**Ndufs2, NADH dehydrogenase [ubiquinone] iron-sulfur protein 2, mitochondrial in Rattus norvegicus**

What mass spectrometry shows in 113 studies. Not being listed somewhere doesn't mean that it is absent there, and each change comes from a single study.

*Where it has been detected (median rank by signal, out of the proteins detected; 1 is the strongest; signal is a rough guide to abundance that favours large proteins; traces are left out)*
left ventricle — #100 of 5400 (1 study)
heart ventricle — #73 of 2100 (1 study)
heart left ventricle — #110 of 3300 (5 studies, 81 to 130)
right ventricle — #130 of 3200 (2 studies, 110 to 160)
heart — #120 of 2100 (14 studies, middle half 99 to 190)
right atrium — #220 of 5700 (1 study)
left atrium — #220 of 5600 (1 study)
submandibular gland — #290 of 4700 (1 study)
kidney tubules — #350 of 5900 (1 study)
medial amygdala — #310 of 4500 (1 study)
frontal cortex — #350 of 5800 (2 studies, 270 to 440)
trigeminal ganglion — #330 of 4800 (1 study)
atrial cardiomyocytes — #320 of 4400 (1 study)
hippocampus — #340 of 4200 (10 studies, middle half 330 to 440)
kidney — #360 of 4000 (6 studies, 330 to 460)
muscle — #220 of 1400 (1 study)
spinal cord — #440 of 5500 (4 studies, 290 to 540)
lateral septum — #370 of 3800 (1 study)
neocortex — #350 of 3300 (1 study)
plantaris muscle — #220 of 1100 (1 study)
skeletal muscle — #340 of 2600 (2 studies, 250 to 420)
prostate — #440 of 3900 (1 study)
brain — #400 of 3200 (9 studies, middle half 290 to 520)
spinal dorsal horn — #300 of 1700 (1 study)
glomerulus — #600 of 6200 (1 study)
gastrocnemius muscle — #160 of 400 (1 study)
cardiomyocyte-neuron co-culture — #410 of 2500 (1 study)
nucleus accumbens — #640 of 5900 (2 studies, 280 to 1000)
spermatocytes — #570 of 4300 (1 study)
biotube graft — #350 of 1600 (1 study)
cardiomyocytes — #480 of 3000 (3 studies, 150 to 630)
tibialis anterior muscle — #220 of 640 (1 study)
Sertoli cells — #610 of 4400 (1 study)
medial prefrontal cortex — #630 of 4500 (1 study)
cochlea — #430 of 2000 (1 study)
primitive heart tube — #830 of 7100 (1 study)
bone marrow mesenchymal stromal cells — #890 of 7300 (1 study)
cerebral cortex — #660 of 3900 (1 study)
liver — #600 of 3000 (14 studies, middle half 530 to 770)
INS-1 832/13 cells — #630 of 3200 (1 study)
cerebellum molecular layer — #800 of 5100 (1 study)
cerebellar white matter — #780 of 4900 (1 study)
spermatids — #740 of 4200 (1 study)
INS-1E cells — #920 of 6300 (2 studies, 900 to 940)
primary hepatocytes — #560 of 2200 (1 study)
cortical neurons — #700 of 3300 (2 studies, 670 to 730)
cultured neuronal cells — #1000 of 6300 (1 study)
INS-1 cells — #940 of 5000 (1 study)
heart primordium — #1100 of 7200 (1 study)
neurointermediate lobe of pituitary — #1200 of 7400 (2 studies, 730 to 1700)
RCS cells — #880 of 3400 (1 study)
thymus — #940 of 3800 (1 study)
visual cortex — #680 of 1900 (1 study)
colon — #720 of 1800 (1 study)
oligodendrocyte precursor cells — #990 of 3400 (1 study)
testis — #1000 of 3000 (4 studies, 870 to 1400)
ovary — #1000 of 2400 (1 study)
lung — #1500 of 5100 (3 studies, 1400 to 1700)
NR8383 cells — #1700 of 6000 (1 study)
cardiac fibroblasts — #1200 of 2800 (1 study)
astrocytes — #1400 of 3700 (1 study)
R28 cells — #1700 of 4200 (1 study)
spleen — #1500 of 2600 (1 study)
PC12 cells — #1900 of 3600 (1 study)

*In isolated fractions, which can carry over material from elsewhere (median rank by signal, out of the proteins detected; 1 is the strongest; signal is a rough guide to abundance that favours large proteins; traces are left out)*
heart, mitochondria — #15 of 790 (1 study)
prefrontal cortex, synaptosomes — #50 of 1800 (1 study)
right ventricle, mitochondria — #70 of 2500 (1 study)
hippocampus, synaptosomes — #92 of 2100 (1 study)
INS-1E cells, nucleus — #230 of 9300 (1 study)
frontal cortex, synaptosomes — #200 of 6700 (1 study)
kidney, mitochondria — #87 of 810 (1 study)
hippocampus, synaptoneurosomes — #240 of 3800 (1 study)
striatum, membranes — #230 of 2400 (1 study)
L6 myoblasts, membranes — #370 of 6200 (1 study)
cultured neurons, membranes — #280 of 2300 (1 study)
cardiomyocytes, membranes and myofilaments — #280 of 1500 (1 study)
INS-1E cells, membranes — #720 of 9300 (1 study)
spermatids, manchette — #370 of 1700 (1 study)
liver, microsomes — #720 of 5400 (1 study)

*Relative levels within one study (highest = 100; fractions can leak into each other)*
left ventricle 100, right ventricle 54, left atrium 31, right atrium 27
heart 100, skeletal muscle 44, brain 25, kidney 24, down to spleen 2
kidney 100, skeletal muscle 80, testis 19, lung 14
kidney 100, brain 94, liver 52, testis 33
tumor cell spheroids 100, microvascular fragment spheroids 64, angiotumoroids 36
fractions of INS-1E cells: nucleus 100, membranes 16, whole 11, cytoplasm 1

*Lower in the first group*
angiotumoroids of primary rat breast tumor cells co-cultured with adipose-derived microvascular fragments in low-attachment culture vs spheroids of primary rat breast tumor cells grown in low-attachment culture | angiotumoroid (tumor cells plus microvascular fragments) vs tumor cell spheroid | 2.8-fold (n=4)
angiotumoroids of primary rat breast tumor cells co-cultured with adipose-derived microvascular fragments in low-attachment culture vs spheroids of rat adipose-derived microvascular fragments grown in low-attachment culture | angiotumoroid (tumor cells plus microvascular fragments) vs microvascular fragment spheroid | 1.8-fold (n=4)

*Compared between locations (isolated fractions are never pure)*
Rattus norvegicus | brain vs liver | 1.8-fold higher (n=3)
Rattus norvegicus | cardiac fibroblasts vs cardiomyocytes | 3-fold lower (n=3)
femoral bone tissue of rats | defect callus with scaffold vs contralateral bone, diabetic rats, 21 days | 1.4-fold lower (n=4)
Rattus norvegicus INS-1E cells | cytoplasm vs total lysate | 41-fold lower (n=3)
Rattus norvegicus INS-1E cells | nucleus vs total lysate | 7.9-fold higher (n=3)
Rattus norvegicus | kidney vs lung | 12-fold higher (n=8, technical repeats)
Rattus norvegicus | kidney vs liver | 1.8-fold higher (n=3)
Rattus norvegicus | tubules vs glomeruli, after ex vivo perifusion | 2.5-fold higher (n=3)
heart tissue of rats | left atrium vs left ventricle | 3.2-fold lower (n=3)
Rattus norvegicus | liver vs brain | 2.9-fold lower (n=8, technical repeats)
Rattus norvegicus | lung vs kidney | 7.5-fold lower (n=4)
Rattus norvegicus | skeletal muscle vs liver, both fresh frozen | 5.1-fold higher (n=4)
heart tissue of rats | right atrium vs right ventricle | 2-fold lower (n=3)
Rattus norvegicus | testis vs kidney | 5.1-fold lower (n=4)